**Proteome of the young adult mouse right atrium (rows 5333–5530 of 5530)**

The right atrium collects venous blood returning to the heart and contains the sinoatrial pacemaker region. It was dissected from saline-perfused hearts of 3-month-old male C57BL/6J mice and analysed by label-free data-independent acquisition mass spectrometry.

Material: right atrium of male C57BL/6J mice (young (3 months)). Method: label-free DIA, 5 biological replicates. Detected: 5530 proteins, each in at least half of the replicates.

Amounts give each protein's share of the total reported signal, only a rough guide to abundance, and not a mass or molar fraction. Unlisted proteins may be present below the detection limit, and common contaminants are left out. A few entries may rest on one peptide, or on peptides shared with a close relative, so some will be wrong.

symbol	amount (ppm)
Pde9a	1.3
Hdac10	1.3
Lgals9	1.3
Mcts2	1.3
Commd2	1.3
Pnkd	1.3
Mthfr	1.3
Edc3	1.3
Dusp12	1.3
Col6a5	1.3
Fam114a1	1.3
Parp14	1.3
Nol9	1.3
Ano8	1.3
Ccnt1	1.3
Selenoh	1.3
Kansl2	1.3
Zfyve16	1.3
Q9D9H8	1.3
Akt3	1.3
Znf22	1.3
Znf148	1.3
Calhm2	1.3
Tut4	1.3
Cyb5d2	1.3
Ccdc86	1.3
Thsd7a	1.3
Gpsm1	1.2
Nenf	1.2
Crls1	1.2
Mpc1	1.2
Ccdc186	1.2
Zfpm1	1.2
Dpp8	1.2
Shtn1	1.2
Msh2	1.2
Clec16a	1.2
Thbs4	1.2
Syngr2	1.2
Tcp11l2	1.2
Vti1a	1.2
Abca8a	1.2
Adissp	1.2
Tcf4	1.2
Znf800	1.2
Lztr1	1.2
Usp48	1.2
Mfap5	1.2
Ltn1	1.2
Helz	1.2
Abca7	1.2
Ctdp1	1.2
Lipt1	1.2
Nipsnap1	1.2
Ina	1.2
Abcd2	1.2
Camlg	1.2
Sync	1.1
Ppp1r13b	1.1
Nop53	1.1
Tbp/Tbpl2	1.1
Mon1b	1.1
Asah2	1.1
Rin2	1.1
Ccnh	1.1
Ints12	1.1
Mamdc2	1.1
Nppb	1.1
Exosc1	1.1
Pstpip2	1.1
Ppil2	1.1
Utp4	1.1
Gle1	1.1
Tut1	1.1
Znf330	1.1
Pes1	1.1
Rcor3	1.1
Trpc4ap	1.1
Smg1	1.1
Plscr1	1.1
Slc5a3	1.1
Srpk3	1.1
Ccdc69	1
Senp1	1
Fez2	1
Rem1	1
Tmem242	1
Hmg20b	1
Rnf121	1
Mfsd1	1
Camsap2	1
Fig4	1
Dnaaf9	0.98
Renbp	0.98
Znf668	0.98
Kpna3	0.96
Tpst1	0.96
Zmym4	0.96
Papss1	0.95
Cwf19l2	0.95
Specc1	0.95
Ero1b	0.94
Trim26	0.94
Irf3	0.93
Bmpr2	0.93
Acvrl1	0.93
Exd2	0.93
Zc3h11a	0.92
Alkbh7	0.92
Nop14	0.92
Phf1	0.91
Gnai1	0.91
Uros	0.91
Mpz	0.91
Kbtbd11	0.9
Traf3	0.9
Alkbh5	0.89
Leo1	0.89
Clstn1	0.87
Ipo11	0.87
Ints7	0.87
Maf1	0.86
Sppl2a	0.86
Hmg20a	0.85
Cep131	0.85
Slc26a2	0.85
Tmtc1	0.84
Tspyl1	0.83
Nfatc2	0.83
Tsen2	0.82
Armc6	0.82
Sap30	0.82
Tbc1d32	0.81
Itpk1	0.81
Phc3	0.8
Ino80c	0.77
Wdcp	0.76
Hpgd	0.76
Napb	0.75
Nek1	0.74
Rb1cc1	0.74
Ecm2	0.74
Ankrd28	0.74
Kdm6a	0.72
Atf6	0.72
Slc7a6os	0.72
Cadps	0.71
Q9CYI0	0.71
Ptpdc1	0.7
Ccnd3	0.7
Men1	0.68
Tmem9	0.68
Ddx54	0.67
Os9	0.67
Nanp	0.67
P4ha2	0.66
Snf8	0.66
Dhx34	0.65
Tmem87a	0.63
Cdc42bpg	0.62
Bicd1	0.61
Dis3l	0.6
Lsr	0.6
Nsmce3	0.6
Prkdc	0.6
Derl2	0.59
Xpc	0.58
Thbd	0.56
Abcc10	0.56
Ptp4a1	0.56
Pdss1	0.56
Slc1a4	0.55
Ap4e1	0.55
Proc	0.54
Mettl1	0.53
Slc1a3	0.52
Ecd	0.51
Zeb1	0.51
Senp7	0.49
Ly75	0.48
Trmt44	0.46
Phlda1	0.46
Fbh1	0.44
Cdk5rap1	0.42
Mettl14	0.42
Slc33a1	0.42
Myo1f	0.42
Mib2	0.41
Als2	0.4
Tlk1	0.38
Ninj1	0.38
Tppp	0.37
Mecom	0.37
Sema4a	0.36
Rhbdf2	0.36
Ighv1-62-3/Ighv1-72	0.32
Siglec12	0.31
Brat1	0.23